**Mus musculus Interferon-activable protein 211 (Ifi211)**

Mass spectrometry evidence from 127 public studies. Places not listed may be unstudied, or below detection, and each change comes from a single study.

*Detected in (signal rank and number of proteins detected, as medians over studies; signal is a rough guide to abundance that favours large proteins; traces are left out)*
• MutuDC cells | rank 290 of 6400 (1 study)
• bone marrow monocytes | rank 440 of 4100 (1 study)
• immortalized bone marrow-derived macrophages | rank 450 of 3500 (3 studies, 360 to 1200)
• abscess interface (Mus musculus with Staphylococcus aureus) | rank 430 of 2200 (1 study)
• kidney abscess (Mus musculus with Staphylococcus aureus) | rank 470 of 2100 (1 study)
• pericytes | rank 830 of 5000 (1 study)
• cultured microglia | rank 1000 of 7000 (1 study)
• tenocytes | rank 1100 of 6200 (1 study)
• lung tumor | rank 1100 of 5500 (1 study)
• hepatocellular carcinoma tumor | rank 500 of 1100 (1 study)
• bone marrow-derived macrophages | rank 1200 of 6100 (9 studies, middle half 820 to 1500)
• spinal cord macrophages | rank 1500 of 8400 (1 study)
• 3T3-L1 adipocytes | rank 930 of 3000 (1 study)
• liver sinusoidal endothelial cells | rank 1600 of 6500 (1 study)
• cortical thymic epithelial cells | rank 1100 of 2900 (1 study)
• GT1-7 cells | rank 1300 of 3700 (1 study)
• B cells | rank 1900 of 7200 (2 studies, 1700 to 2100)
• activated splenocytes | rank 1600 of 5000 (1 study)
• bone marrow-derived dendritic cells (Mus musculus with Murine coronavirus) | rank 1100 of 2600 (1 study)
• spleen | rank 2100 of 7900 (4 studies, 1700 to 4200)
• activated B cells | rank 2100 of 7800 (2 studies, 1400 to 2900)
• cardiomyocytes | rank 1900 of 5500 (1 study)
• bone marrow-derived dendritic cells | rank 1400 of 2900 (2 studies)
• embryonic fibroblasts | rank 2200 of 6500 (12 studies, middle half 1900 to 2700)
• kidney (Mus musculus with Mouse kidney parvovirus) | rank 1200 of 2100 (1 study)
• left atrium | rank 2100 of 5500 (1 study)
• stomach | rank 2500 of 7700 (1 study)
• ML-1 cells | rank 2400 of 7000 (1 study)
• epididymal white adipose tissue | rank 2000 of 4600 (2 studies, 1400 to 2500)
• TtT/GF cells | rank 1300 of 2000 (1 study)
• lung fibroblasts | rank 2500 of 7100 (1 study)
• fibroblasts | rank 2500 of 6400 (2 studies, 2000 to 3000)
• ovary | rank 2400 of 5900 (1 study)
• lineage-negative bone marrow cells | rank 2000 of 4000 (1 study)
• right atrium | rank 2500 of 5500 (1 study)
• glomerulus | rank 2700 of 6300 (1 study)
• right ventricle | rank 2500 of 5000 (2 studies, 1900 to 3100)
• ileum | rank 2800 of 6100 (1 study)
• quadriceps muscle | rank 2300 of 4000 (1 study)
• Hepa 1-6 cells | rank 3200 of 7800 (1 study)
• diaphragm | rank 2900 of 6100 (1 study)
• gonadal white adipocytes | rank 3200 of 7600 (1 study)
• intestine | rank 3400 of 8000 (1 study)
• colon | rank 3500 of 8800 (3 studies, 1800 to 3500)
• cecum | rank 2500 of 4200 (1 study)
• lung | rank 3400 of 7900 (3 studies, 3100 to 3800)
• Pfa1 cells | rank 2400 of 4100 (1 study)
• heart left ventricle | rank 2600 of 4700 (2 studies, 2100 to 3100)
• C2C12 cells | rank 3300 of 7200 (1 study)
• left ventricle | rank 2800 of 4900 (3 studies, 1900 to 2900)
• heart | rank 2800 of 4900 (4 studies, 2000 to 3400)
• proximal colon | rank 3400 of 5900 (1 study)
• bone marrow inflammatory monocytes | rank 3600 of 6700 (1 study)
• liver | rank 3600 of 6400 (16 studies, middle half 2600 to 4200)
• distal colon | rank 3500 of 6000 (1 study)
• gastric epithelial cells | rank 3000 of 4400 (1 study)
• dentate gyrus | rank 3200 of 4700 (1 study)
• microglia | rank 3900 of 6300 (7 studies, 1100 to 5300)
• kidney | rank 4000 of 6600 (5 studies, 2000 to 5200)
• kidney glomerulus | rank 4600 of 8800 (1 study)
• T cells | rank 3900 of 6100 (1 study)
• glomeruli | rank 5100 of 9700 (1 study)
• blood progenitor cells | rank 4700 of 8300 (1 study)
• blood myeloid cells | rank 4100 of 6000 (1 study)
• thoracic aorta | rank 4800 of 7900 (1 study)
• small intestine | rank 4500 of 6900 (1 study)
• pancreatic cancer cells | rank 4900 of 7100 (1 study)

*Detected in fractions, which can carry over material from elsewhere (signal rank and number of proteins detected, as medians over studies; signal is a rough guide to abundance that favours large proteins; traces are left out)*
• blood plasma, extracellular vesicles | rank 430 of 1500 (1 study)
• pancreatic cancer cells, culture medium | rank 740 of 2800 (1 study)
• gonadal white adipocytes, culture medium | rank 1300 of 6900 (1 study)

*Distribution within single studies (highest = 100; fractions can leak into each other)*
• cultured microglia 100, microglia 3, BV-2 cells 1

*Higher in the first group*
• B cells purified from lymph nodes of adult C57BL/6 mice; anti-IgM + anti-CD40 (40 h) vs naive: 1.7-fold (n=3)
• membrane fraction of bone marrow cells from INR leukemic mice co-cultured with bone marrow endothelial cells; Compound 27 Elovl1 inhibitor (7 days) vs vehicle: 1.6-fold (n=3)
• bone marrow-derived macrophages of C57BL/6 mice differentiated in culture with CSF1; LPS vs untreated: 5.7-fold (n=3)
• conditioned medium (secretome) of cultured wild-type mouse bone marrow-derived macrophages; M1 polarisation vs M0, wild-type macrophages: 3.4-fold (n=4)
• conditioned medium (secretome) of cultured c-Rel knockout mouse bone marrow-derived macrophages; M1 polarisation vs M0, c-Rel knockout macrophages: 2.6-fold (n=4)
• bone marrow-derived macrophages differentiated in vitro with M-CSF from C57BL/6J mice; LPS (10 ng/ml, 24 h) vs untreated: 2-fold (n=4)
• corpus callosum of mice; lysolecithin lesion at 14 dpi vs no injection: quantified only in 14 dpi (n=5)
• distal colon of mice; treated vs untreated: 2.2-fold (n=8)
• immortalized mouse embryonic fibroblasts; Clpp knockout vs control, both with non-targeting siRNA: 2.7-fold (n=3)
• immortalized mouse embryonic fibroblasts; Clpp knockout plus Lonp1 knockdown vs control: 2.1-fold (n=3)
• heart tissue of mice; heterozygous Chchd10 mutant knock-in vs wild type: 1.4-fold (n=4)
• immortalized adult-derived mouse microglial (IMG) cells; LPS (24 h) vs untreated, in wild type cells: 13-fold (n=3)
• immortalized adult-derived mouse microglial (IMG) cells; LPS (24 h) vs untreated, in Kdm5b knockout cells: 13-fold (n=3)
• immortalized bone-marrow-derived macrophages from mice; Pam3CSK4 (100 ng/mL, 6 h) vs untreated: 2.1-fold (n=3)
• immortalized bone-marrow-derived macrophages from mice; extracellular Kdo2-lipid A (1 ng/mL, 24 h) vs untreated: 2.4-fold (n=3)
• immortalized bone-marrow-derived macrophages from mice; transfected Kdo2-lipid A (1 ng/mL, 24 h) vs untreated: 2-fold (n=3)
• immortalized bone-marrow-derived macrophages from mice; Pam3CSK4 priming then transfected Kdo2-lipid A vs untreated: 3.1-fold (n=3)
• immortalized bone-marrow-derived macrophages from mice; Pam3CSK4 priming then transfected lipid IVa vs untreated: 2.1-fold (n=3)
• immortalized mouse macrophages (wild type); LPS (24 h) vs untreated: 2.3-fold (n=3)
• immortalized mouse macrophages with CRISPR MARCKS knockout; LPS (24 h) vs untreated, in MARCKS knockout cells: 3.9-fold (n=3)
• J774.2 mouse macrophage cells; Mycobacterium tuberculosis infection (MOI 5, 24 h) vs uninfected: 3.5-fold (n=3)
• kidney of C57BL/6J mice; 4 weeks vs 1 week of age: 2.9-fold (n=10)
• kidney of mice with hepatocyte-specific Uox deletion and control mice; liver-specific Uox knockout vs control: 2.1-fold (n=6)
• liver of mice; CDAHFD vs regular chow: 1.7-fold (n=6)
• livers of adult female mice after 24 h fasting; hepatocyte Tsc1 knockout with RagA GTP vs wild type: 1.4-fold (n=4)
• liver of adult male mice; fast food-mimicking diet vs low-fat diet, both at 22 °C for 16 weeks: 1.8-fold (n=6)
• liver of adult male mice; fast food-mimicking diet vs low-fat diet, both at 22 °C for 24 weeks: 1.7-fold (n=6)
• lung of adult C57BL/6J mice; bleomycin (21 days) vs PBS, in wild type: 2.7-fold (n=3)
• CD11b-positive microglia isolated from cerebrum of mice; APP NL-G-F knock-in vs wild type, 12 months old: 8.1-fold (n=3)
• FACS-sorted microglia from brains of adult C57BL/6 mice; human P301L tau AAV vs control AAV, without prior alcohol: 4.2-fold (n=15)
• FACS-sorted microglia from brains of adult C57BL/6 mice; human P301L tau AAV vs control AAV, both after early-life alcohol exposure: 3.2-fold (n=16)
• FACS-sorted microglia from the ipsilateral brain hemisphere of 20-month-old male C57BL/6 mice; TBI (PBS-treated) vs sham: 2.4-fold (n=5)
• FACS-sorted microglia from the ipsilateral brain hemisphere of 20-month-old male C57BL/6 mice; TBI with hASC small extracellular vesicles vs sham: 2.2-fold (n=5)
• MutuDC dendritic cell line from mouse; CpG vs mock: 2.3-fold (n=3)
• proximal colon of mice; treated vs untreated: 1.8-fold (n=8)
• mouse RAW264.7 macrophage cell line; IFN-γ and LPS (24 h) vs untreated: 15-fold (n=3, technical repeats)
• phagosomes isolated from RAW264.7 mouse macrophages; IFN-γ activation vs resting: quantified only in IFN-γ (n=3)
• RAW264.7-Dox-Cas9 mouse macrophage cells with Cas9 induced by doxycycline; LPS vs untreated, in ROSA control knockout cells: 7.7-fold (n=3)
• right ventricle of mice; Pkp2 conditional knockout vs control: 2-fold (n=5)
• right ventricle of adult mice; high-fat diet, L-NAME and chronic hypoxia vs standard chow diet: 1.5-fold (n=4)
• right ventricle of adult mice; chronic hypoxia vs standard chow diet (normoxia): 1.7-fold (n=4)
• spleen of C57BL/6J mice; 4 weeks vs 1 week of age: 3.5-fold (n=10)

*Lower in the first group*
• splenic CD23+ B cells from mice, purified and stimulated in vitro; TLR9 ligand added vs none, in wild-type B cells stimulated with anti-IgM and anti-CD40: 1.4-fold (n=4)
• splenic CD23+ B cells from mice, purified and stimulated in vitro; TLR9 ligand added vs none, in Rock1 knockout B cells stimulated with anti-IgM and anti-CD40: 1.4-fold (n=4)
• B cells purified from lymph nodes of adult C57BL/6 mice; anti-IgM (40 h) vs naive: 1.5-fold (n=3)
• medium conditioned for 24 h by gonadal white adipose tissue adipocytes from high-fat-diet-fed mice; medium from Atg7 knockout adipocytes vs medium from wild type adipocytes, both on high-fat diet: 1.8-fold (n=4)
• Hoxb8-immortalized myeloid progenitors from C57BL/6 mice differentiated into macrophages in culture; CCDC134 knockout vs control sgRen: 4.1-fold (n=4)
• immortalized bone-marrow-derived macrophages from mice; extracellular lipid IVa vs extracellular Kdo2-lipid A (1 ng/mL, 24 h): 2.4-fold (n=3)
• RAW264.7-Dox-Cas9 mouse macrophage cells with Cas9 induced by doxycycline; Psmb7 knockout vs ROSA control knockout, both stimulated with LPS: 1.6-fold (n=3)

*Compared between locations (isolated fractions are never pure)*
• Mus musculus bone marrow monocytes; CD11b-high vs CD11b-low precursors, both from control mice: 1.8-fold higher (n=4)
• Mus musculus; cTECs vs mTECs: 2.5-fold lower (n=3)
• Mus musculus; abscess vs cortex, 10 days post infection: 6.1-fold higher (n=2)
• Mus musculus; pDC vs cDC1: 6.1-fold lower (n=4)
• heart tissue of mice; right atrium vs right ventricle: 1.6-fold lower (n=3)

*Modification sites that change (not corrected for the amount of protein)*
• S158 phosphorylation (P0DOV1): mouse NMuMG mammary epithelial cells stably expressing the indicated construct; full-length Fgfr2 overexpression vs GFP: 1.6-fold higher (n=4)
• S158 phosphorylation (P0DOV1): mouse NMuMG mammary epithelial cells stably expressing the indicated construct; Fgfr2 lacking exon 18 fused to Bicc1 vs full-length Fgfr2 fused to Bicc1: 1.6-fold higher (n=3)